## Rattus norvegicus Far upstream element-binding protein 1 (Fubp1)

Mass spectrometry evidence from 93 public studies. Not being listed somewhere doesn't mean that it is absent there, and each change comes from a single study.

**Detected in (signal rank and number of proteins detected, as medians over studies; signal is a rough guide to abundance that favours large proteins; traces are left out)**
* heart primordium [rank 120 of 7200 (1 study)]
* primitive heart tube [rank 190 of 7100 (1 study)]
* thymus [rank 170 of 3800 (1 study)]
* oligodendrocyte precursor cells [rank 310 of 3400 (1 study)]
* PC12 cells [rank 340 of 3600 (3 studies, 280 to 760)]
* nucleus accumbens [rank 510 of 5900 (2 studies, 120 to 890)]
* spleen [rank 350 of 2600 (1 study)]
* astrocytes [rank 450 of 3700 (1 study)]
* INS-1 832/13 cells [rank 440 of 3200 (1 study)]
* C6 cells [rank 300 of 1300 (1 study)]
* cortical neurons [rank 490 of 3300 (2 studies, 480 to 500)]
* cultured neuronal cells [rank 750 of 6300 (1 study)]
* INS-1 cells [rank 690 of 5000 (1 study)]
* cardiomyocytes [rank 580 of 3500 (4 studies, 550 to 890)]
* ependymal cells [rank 360 of 1100 (1 study)]
* lung [rank 790 of 5100 (3 studies, 580 to 990)]
* visual cortex [rank 490 of 1900 (1 study)]
* cerebellum molecular layer [rank 860 of 5100 (1 study)]
* glomerulus [rank 960 of 6200 (1 study)]
* NR8383 cells [rank 820 of 3700 (2 studies, 470 to 1200)]
* NR8383 macrophages [rank 500 of 1300 (1 study)]
* cardiomyocyte-neuron co-culture [rank 690 of 2500 (1 study)]
* lateral septum [rank 870 of 3800 (1 study)]
* testis [rank 840 of 3000 (4 studies, 440 to 920)]
* neurointermediate lobe of pituitary [rank 1300 of 7400 (2 studies, 1000 to 1700)]
* retina [rank 420 of 690 (1 study)]
* atrial cardiomyocytes [rank 1100 of 4400 (1 study)]
* ovary [rank 810 of 2400 (1 study)]
* submandibular gland [rank 1200 of 4700 (1 study)]
* skeletal muscle [rank 1000 of 3400 (1 study)]
* R28 cells [rank 1100 of 4200 (1 study)]
* right atrium [rank 1300 of 5700 (1 study)]
* kidney [rank 1100 of 4000 (6 studies, 920 to 1400)]
* cerebellar white matter [rank 1300 of 4900 (1 study)]
* left atrium [rank 1400 of 5600 (1 study)]
* heart [rank 1000 of 3200 (10 studies, middle half 910 to 1300)]
* right ventricle [rank 1400 of 5300 (1 study)]
* medial prefrontal cortex [rank 1300 of 4500 (1 study)]
* Sertoli cells [rank 1300 of 4400 (1 study)]
* kidney tubules [rank 1500 of 5900 (1 study)]
* hippocampus [rank 1300 of 4400 (9 studies, middle half 1200 to 1800)]
* medial amygdala [rank 1300 of 4500 (1 study)]
* spermatocytes [rank 1300 of 4300 (1 study)]
* heart ventricle [rank 910 of 2100 (1 study)]
* frontal cortex [rank 1500 of 5800 (2 studies, 1100 to 1900)]
* spermatids [rank 1300 of 4200 (1 study)]
* INS-1E cells [rank 1600 of 6300 (2 studies, 650 to 2600)]
* left ventricle [rank 1500 of 5400 (1 study)]
* heart left ventricle [rank 1300 of 3300 (4 studies, 990 to 1600)]
* colon [rank 930 of 1800 (1 study)]
* bone marrow mesenchymal stromal cells [rank 2000 of 7300 (1 study)]
* cardiac fibroblasts [rank 1200 of 2800 (1 study)]
* brain [rank 1400 of 3000 (8 studies, middle half 1100 to 1500)]
* prostate [rank 1600 of 3900 (1 study)]
* trigeminal ganglion [rank 1900 of 4800 (1 study)]
* liver [rank 1600 of 3400 (11 studies, middle half 1400 to 2000)]
* spinal cord [rank 2400 of 5500 (4 studies, 1700 to 3300)]
* neocortex [rank 1800 of 3300 (1 study)]
* cerebral cortex [rank 2100 of 3900 (1 study)]
* RCS cells [rank 2000 of 3400 (1 study)]

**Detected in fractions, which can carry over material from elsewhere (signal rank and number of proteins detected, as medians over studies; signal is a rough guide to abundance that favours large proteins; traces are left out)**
* adrenal cortex, extracellular matrix [rank 39 of 170 (1 study)]
* PC12 cells, culture medium [rank 270 of 1900 (1 study)]
* cardiomyocytes, membranes and myofilaments [rank 330 of 1500 (1 study)]
* cultured neuronal cells, culture medium [rank 600 of 2900 (1 study)]
* L6 myoblasts, membranes [rank 1100 of 6200 (1 study)]
* INS-1E cells, membranes [rank 2100 of 9300 (1 study)]

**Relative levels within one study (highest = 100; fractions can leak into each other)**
* spleen 100, testis 42, lung 35, heart 26, down to skeletal muscle 8
* testis 100, lung 73, kidney 52, skeletal muscle 36
* fractions of INS-1E cells: membranes 100, cytoplasm 98, whole 77, nucleus 24

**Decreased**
* 1 day of differentiation vs undifferentiated myoblasts [membrane-enriched fraction of rat L6 myoblast cell line differentiated into myotubes]: 1.3-fold (n=3)
* 3 days of differentiation vs undifferentiated myoblasts [membrane-enriched fraction of rat L6 myoblast cell line differentiated into myotubes]: 1.4-fold (n=3)
* 7-day myotubes vs undifferentiated myoblasts [membrane-enriched fraction of rat L6 myoblast cell line differentiated into myotubes]: 1.4-fold (n=3)

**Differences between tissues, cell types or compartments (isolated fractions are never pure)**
* outer fraction vs inner fraction [decellularized extracellular matrix from adult Sprague-Dawley rat adrenal cortex]: 2.8-fold lower (n=6)
* brain vs liver [Rattus norvegicus]: 1.7-fold higher (n=3)
* cardiac fibroblasts vs cardiomyocytes [Rattus norvegicus]: 1.9-fold lower (n=3)
* nucleus vs total lysate [Rattus norvegicus INS-1E cells]: 3.2-fold lower (n=3)
* tubules vs glomeruli, after ex vivo perifusion [Rattus norvegicus]: 1.8-fold lower (n=3)
* skeletal muscle vs heart [Rattus norvegicus]: 2.7-fold lower (n=8, technical repeats)
* testis vs liver, both fresh frozen [Rattus norvegicus]: 4-fold higher (n=4)
* testis vs kidney [Rattus norvegicus]: 2-fold higher (n=4)
* testis vs liver [Rattus norvegicus]: 2.6-fold higher (n=3)